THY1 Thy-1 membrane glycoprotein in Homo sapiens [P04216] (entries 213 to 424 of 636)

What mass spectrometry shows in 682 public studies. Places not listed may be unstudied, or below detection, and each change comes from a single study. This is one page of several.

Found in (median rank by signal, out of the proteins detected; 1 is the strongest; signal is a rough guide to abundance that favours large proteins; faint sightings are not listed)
  anterior lens capsule  rank 1500 of 5500 (1 study)
  pancreas  rank 1000 of 2600 (5 studies, 1000 to 1700)
  astrocytes (Homo sapiens with Human immunodeficiency virus 1 with Severe acute respiratory syndrome coronavirus 2)  rank 1500 of 5600 (1 study)
  HFF cells infected with parasites (Toxoplasma gondii with Homo sapiens)  rank 1300 of 4000 (1 study)
  kidney tubules  rank 1500 of 5000 (1 study)
  HFFF2 cells  rank 1700 of 6700 (1 study)
  pancreatic stellate cells  rank 1100 of 2600 (2 studies, 550 to 1600)
  neural progenitor cells  rank 1600 of 5700 (1 study)
  differentiated SH-SY5Y cells  rank 780 of 1300 (1 study)
  seminal vesicle  rank 920 of 1800 (1 study)
  pancreatic islets  rank 1600 of 5200 (2 studies, 1300 to 1800)
  cytotrophoblast progenitor cells  rank 1200 of 2900 (1 study)
  neural stem cells  rank 2000 of 8400 (2 studies, 1900 to 2100)
  HFFF-TERT fibroblasts (Homo sapiens with human cytomegalovirus)  rank 1700 of 5800 (1 study)
  blood serum  rank 800 of 1300 (1 study)
  SH-SY5Y cells  rank 1900 of 7300 (12 studies, middle half 1100 to 2500)
  kidney cortex  rank 1500 of 4600 (2 studies, 1000 to 2000)
  PANC-1 and stellate cell co-culture  rank 1000 of 2200 (1 study)
  mature scar  rank 830 of 1400 (1 study)
  iPSC-derived cardiac cells  rank 1800 of 6800 (1 study)
  iPS cells  rank 1400 of 3800 (4 studies, 880 to 2200)
  RH36 cells  rank 1400 of 4300 (1 study)
  iPSC-derived skeletal muscle cells  rank 760 of 1200 (1 study)
  telencephalic organoids  rank 1700 of 5900 (1 study)
  lung  rank 1300 of 3400 (9 studies, middle half 950 to 1900)
  CuFi-5 cells  rank 1400 of 3700 (1 study)
  brainstem organoids  rank 1200 of 3000 (1 study)
  exocrine pancreas  rank 1900 of 6700 (1 study)
  intracellular in epithelial cells (Pseudomonas aeruginosa with Homo sapiens)  rank 1500 of 4200 (1 study)
  skeletal muscle  rank 1400 of 3700 (4 studies, 1200 to 1600)
  duodenum  rank 800 of 1200 (1 study)
  HFFF-TERT fibroblasts (Homo sapiens with Vaccinia virus)  rank 2000 of 6900 (2 studies, 1300 to 2700)
  ChiPS4 cells  rank 1500 of 3900 (1 study)
  teratoma  rank 1400 of 3400 (1 study)
  KGN cells  rank 1600 of 4600 (2 studies, 950 to 2300)
  thrombus  rank 1200 of 2300 (1 study)
  podocytes  rank 1300 of 2700 (2 studies, 890 to 1600)
  U2OS cells  rank 1700 of 5000 (17 studies, middle half 990 to 2800)
  Hs 578T cells  rank 1900 of 5600 (2 studies, 1400 to 2300)
  gastric tumor tissue  rank 950 of 1500 (1 study)
  colon mucosa  rank 1500 of 3700 (4 studies, 930 to 1900)
  TT cells  rank 2200 of 8100 (1 study)
  HSMM-C3 cells  rank 1600 of 4100 (1 study)
  infrarenal aorta  rank 1200 of 2300 (1 study)
  HFFF-TERT fibroblasts  rank 2100 of 6900 (2 studies, 1500 to 2700)
  myospheres  rank 1300 of 2500 (1 study)
  neuroblastoma cells  rank 1600 of 3800 (1 study)
  MO3.13 cells  rank 1300 of 2400 (2 studies, 1000 to 1500)
  articular chondrocytes  rank 1600 of 4000 (2 studies, 65 to 3200)
  limbal epithelial stem cells  rank 1600 of 4100 (1 study)
  pelvis  rank 1900 of 5400 (1 study)
  cardiac microtissue  rank 1500 of 3300 (1 study)
  left ventricle  rank 1900 of 5000 (3 studies, 330 to 3400)
  pancreatic stroma  rank 1200 of 2000 (1 study)
  H9 embryonic stem cells  rank 1800 of 4600 (1 study)
  liver  rank 1900 of 4900 (15 studies, middle half 1500 to 3000)
  ReN-derived astrocytes  rank 1300 of 2300 (1 study)
  cardiac organoids  rank 2000 of 5200 (2 studies, 1800 to 2100)
  mitral valve  rank 1500 of 3000 (1 study)
  SGBS preadipocytes  rank 1400 of 2600 (1 study)
  1321N1 cells  rank 2900 of 11000 (1 study)
  amnion  rank 1300 of 2100 (1 study)
  adipocytes  rank 1700 of 3700 (2 studies, 1300 to 2100)
  vertebra  rank 2100 of 5700 (1 study)
  differentiated neurons  rank 1600 of 3200 (1 study)
  colorectal adenoma  rank 2100 of 5200 (2 studies, 1800 to 2300)
  sonicate fluid  rank 1500 of 2700 (1 study)
  SK-HEP-1 cells  rank 1700 of 3600 (1 study)
  SaOS-2 cells  rank 2200 of 5400 (2 studies, 1800 to 2500)
  exocrine pancreas parenchyma  rank 1500 of 2500 (1 study)
  lung tumor  rank 2100 of 4700 (5 studies, 800 to 2700)
  endometrium  rank 1900 of 4000 (1 study)
  myocardium  rank 2300 of 6000 (1 study)
  pericytes (Homo sapiens with Severe acute respiratory syndrome coronavirus 2)  rank 2400 of 6500 (1 study)
  ileum  rank 1800 of 3500 (1 study)
  Jurkat cells  rank 2500 of 6800 (9 studies, middle half 2200 to 3500)
  IMR-32 cells  rank 1700 of 3200 (1 study)
  adrenal medulla  rank 1500 of 2400 (1 study)
  colon submucosa/wall  rank 1700 of 3000 (1 study)
  jejunal enteroids  rank 2600 of 6700 (1 study)
  umbilical vein endothelial cells  rank 1700 of 2900 (1 study)
  cholangiocytes  rank 2700 of 7500 (1 study)
  pericytes  rank 2600 of 6500 (1 study)
  A2780 cells  rank 2800 of 7300 (3 studies, 1200 to 3000)
  ovarian carcinoma  rank 2100 of 4400 (1 study)
  cortical organoids  rank 2300 of 4900 (3 studies, 650 to 2800)
  SU.86.86 cells  rank 2900 of 7900 (1 study)
  KURAMOCHI cells  rank 2300 of 5100 (1 study)
  pericytes (Homo sapiens with Human immunodeficiency virus 1 with Severe acute respiratory syndrome coronavirus 2)  rank 2600 of 6500 (1 study)
  pancreatic cancer cells  rank 2100 of 4000 (1 study)
  kidney tubulointerstitium  rank 2700 of 6800 (1 study)
  osteoblasts  rank 2800 of 7100 (1 study)
  kidney endothelial cells  rank 3100 of 8500 (1 study)
  H226 cells  rank 1900 of 3100 (1 study)
  HEL cells  rank 2500 of 5500 (1 study)
  A673 cells  rank 2600 of 5900 (2 studies, 2400 to 2900)
  OV231 cells  rank 2900 of 7200 (1 study)
  AC16 cells (Homo sapiens with Severe acute respiratory syndrome coronavirus 2)  rank 2300 of 4400 (1 study)
  SK-N-SH cells (Homo sapiens with Severe acute respiratory syndrome coronavirus 2)  rank 2400 of 4600 (1 study)
  hESC-derived organoids  rank 3000 of 7200 (1 study)
  fibroblasts (Homo sapiens with Murine respirovirus)  rank 3100 of 7300 (1 study)
  lung endothelial cells  rank 3400 of 8500 (1 study)
  heart  rank 2400 of 4200 (3 studies, 970 to 2500)
  pluripotent stem cell-derived neurons  rank 2300 of 4100 (1 study)
  SNU-387 cells  rank 2900 of 6300 (2 studies)
  choroid plexus organoids  rank 2900 of 6300 (1 study)
  NBL-S cells  rank 2300 of 3900 (1 study)
  interventricular septum  rank 2800 of 5400 (1 study)
  right atrial appendage  rank 2400 of 3900 (1 study)
  midbrain organoids  rank 2600 of 4400 (2 studies, 1600 to 3500)
  embryoid bodies  rank 2700 of 4700 (1 study)
  iPSC-derived astrocytes (Homo sapiens with JC polyomavirus)  rank 3400 of 7600 (1 study)
  stem cell-derived cardiomyocyte aggregates  rank 2500 of 4000 (1 study)
  Purkinje cells  rank 2400 of 3400 (1 study)
  T-ALL cells  rank 3500 of 7500 (1 study)
  BT40 cells  rank 2800 of 4600 (1 study)
  HLE-B3 cells  rank 2800 of 4600 (1 study)
  soleus muscle  rank 2500 of 3600 (1 study)
  aortic smooth muscle cells  rank 3000 of 5300 (1 study)
  fibroblasts (Homo sapiens with human cytomegalovirus)  rank 3400 of 6600 (1 study)
  HFFF-TERT fibroblasts (Homo sapiens with Human betaherpesvirus 5)  rank 3500 of 7000 (2 studies, 2800 to 4100)
  iPSC-derived myoblasts  rank 3100 of 5700 (1 study)
  ERα-CALUX cells  rank 2900 of 4700 (1 study)
  kidney tubular epithelial cells  rank 4000 of 9200 (1 study)
  left atrium  rank 3100 of 5300 (1 study)
  stem cell-derived cerebral organoids  rank 3200 of 5600 (1 study)
  Ewing sarcoma xenograft tumors (Homo sapiens with Mus musculus)  rank 3200 of 5600 (1 study)
  brain organoids (Homo sapiens with Oropouche virus)  rank 3100 of 5200 (1 study)
  right atrium  rank 3200 of 5300 (1 study)
  BT-549 cells  rank 3000 of 4800 (3 studies, 530 to 4700)
  sperm  rank 3700 of 6800 (2 studies, 2800 to 4500)
  pleura  rank 3600 of 5500 (1 study)
  iPSC-derived neural cells  rank 4500 of 8300 (1 study)
  Panc-1 cells  rank 4500 of 8400 (3 studies, 1800 to 5500)
  1BR3-hTERT cells  rank 4300 of 7400 (1 study)
  HFFF2 cells (Homo sapiens with Human betaherpesvirus 5)  rank 4100 of 6800 (1 study)
  skin tumor  rank 4000 of 6500 (1 study)
  iPSC-derived midbrain progenitor cells  rank 4200 of 6700 (1 study)
  heart left ventricle  rank 4300 of 6800 (2 studies, 3400 to 5100)
  Merkel cell carcinoma xenograft tumor (Homo sapiens with Mus musculus)  rank 5600 of 11000 (1 study)
  HUVEC  rank 5100 of 8500 (1 study)
  iPSC-derived neuronal cells  rank 5100 of 7600 (1 study)
  LS180 cells  rank 6900 of 11000 (1 study)

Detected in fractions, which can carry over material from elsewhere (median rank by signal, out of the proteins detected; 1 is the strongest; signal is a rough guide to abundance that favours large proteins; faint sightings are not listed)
  SK-N-AS cells, plasma membrane  rank 4 of 4400 (1 study)
  brain, extracellular vesicles  rank 3 of 2400 (2 studies, 2 to 4)
  SK-N-BE(2)-C cells, plasma membrane  rank 6 of 4900 (1 study)
  brain white matter, myelin  rank 10 of 4600 (1 study)
  myeloma plasma cells, cell surface  rank 7 of 2000 (1 study)
  dermal fibroblasts, extracellular matrix  rank 8 of 1400 (1 study)
  IMR-90 cells, insoluble fraction  rank 23 of 7300 (1 study)
  C91/PL cells, virions (Homo sapiens with Human T-lymphotropic virus 1)  rank 16 of 2100 (1 study)
  prefrontal cortex, large extracellular vesicles  rank 12 of 1100 (1 study)
  foreskin fibroblasts, nucleus  rank 25 of 4500 (1 study)
  SH-SY5Y cells, cell surface  rank 20 of 2300 (1 study)
  neuroblastoma xenograft, plasma membrane  rank 37 of 4300 (1 study)
  glioma cells, extracellular vesicles  rank 25 of 980 (1 study)
  IMR-90 cells, soluble fraction  rank 75 of 7100 (1 study)
  white matter, extracellular vesicles  rank 62 of 3500 (1 study)
  placental mesenchymal stromal cells, extracellular vesicles  rank 32 of 880 (1 study)
  skin fibroblasts, extracellular vesicles  rank 27 of 520 (1 study)
  NLF cells, plasma membrane  rank 88 of 4300 (1 study)
  NB-EBC1 cells, plasma membrane  rank 100 of 5000 (1 study)
  brain, extracellular matrix  rank 57 of 1200 (1 study)
  fibroblasts, mitochondria  rank 79 of 2300 (1 study)
  frontal cortex, sarkosyl-insoluble fraction  rank 78 of 2100 (1 study)
  Jurkat cells, SMA-resistant membranes  rank 66 of 1500 (1 study)
  NBL-S cells, plasma membrane  rank 120 of 4800 (1 study)
  U2OS cells, mitochondrial membranes  rank 110 of 3600 (1 study)
  substantia nigra, neuromelanin granules  rank 79 of 1800 (1 study)
  lung, extracellular vesicles  rank 94 of 1800 (1 study)
  prefrontal cortex, small extracellular vesicles  rank 51 of 510 (1 study)
  urine, extracellular vesicles  rank 90 of 1500 (9 studies, middle half 84 to 200)
  vascular smooth muscle cells, extracellular vesicles  rank 160 of 3900 (1 study)
  frontal cortex, aggregate-depleted supernatant  rank 100 of 1500 (1 study)
  hippocampus, RIPA buffer extract  rank 190 of 4200 (1 study)
  pancreatic stellate cells, cell surface  rank 130 of 1800 (1 study)
  fibroblasts, mitochondria-enriched membranes  rank 170 of 3100 (1 study)
  cerebrospinal fluid, depleted of abundant proteins  rank 87 of 750 (3 studies, 42 to 220)
  trophectoderm stem cells, extracellular vesicles  rank 150 of 2300 (1 study)
  cerebral cortex, insoluble fraction  rank 120 of 1200 (1 study)
  ASC52telo cells, extracellular vesicles  rank 220 of 3700 (1 study)
  MRC-5 cells, extracellular vesicles  rank 110 of 860 (2 studies, 77 to 140)
  dermal fibroblasts, microfibrils  rank 60 of 270 (1 study)
  mesenchymal stromal cells, extracellular vesicles  rank 200 of 2200 (1 study)
  HFFF-TERT fibroblasts, cell surface  rank 180 of 1900 (2 studies, 160 to 200)
  spinal cord, insoluble fraction  rank 120 of 690 (1 study)
  cerebral cortex, microvessels  rank 350 of 6100 (1 study)
  AC16 cells, extracellular vesicles  rank 210 of 2000 (1 study)
  cingulate gyrus, sarkosyl-insoluble fraction  rank 150 of 1100 (1 study)
  Brodmann area 39 cortex, sarkosyl-insoluble fraction  rank 170 of 1200 (1 study)
  Man-13 embryonic stem cells, culture medium  rank 250 of 2300 (1 study)
  iPSC-derived astrocytes, extracellular vesicles  rank 310 of 3600 (1 study)
  iPSC-derived astrocytes, extracellular vesicles (Homo sapiens with JC polyomavirus)  rank 310 of 3600 (1 study)
  SHEP21N cells, membranes  rank 300 of 3200 (1 study)
  NGP cells, plasma membrane  rank 400 of 5500 (1 study)
  NCCIT cells, membranes  rank 330 of 3400 (1 study)
  amniotic fluid, depleted of abundant proteins (Homo sapiens with Human cytomegalovirus)  rank 180 of 960 (1 study)
  MT-2 cells, extracellular vesicles (Homo sapiens with human T-lymphotropic virus 1)  rank 140 of 570 (1 study)
  breast fibroblasts, extracellular vesicles  rank 200 of 1100 (1 study)
  BJ fibroblasts, protein aggregates  rank 240 of 1500 (1 study)
  hippocampus, lysis buffer extract  rank 410 of 4300 (1 study)
  ascites, extracellular vesicles  rank 260 of 1600 (2 studies, 110 to 400)
  retina, RIPA buffer extract  rank 430 of 4600 (1 study)
  frontal cortex, high-speed pellet  rank 220 of 1100 (1 study)
  virions (Human betaherpesvirus 5 with Homo sapiens)  rank 330 of 2300 (2 studies, 130 to 530)
  mesenchymal stem cells, culture medium  rank 220 of 950 (1 study)
  cerebral cortex, synaptoneurosomes  rank 530 of 5400 (1 study)
  cerebrospinal fluid, bead-enriched fraction  rank 290 of 1500 (1 study)
  cardiac progenitor cells, extracellular vesicles  rank 280 of 1300 (1 study)
  myoblasts, membranes  rank 440 of 3000 (1 study)
  adipocytes, extracellular vesicles  rank 260 of 920 (1 study)
  Jurkat cells, extracellular vesicles  rank 540 of 4100 (2 studies, 510 to 580)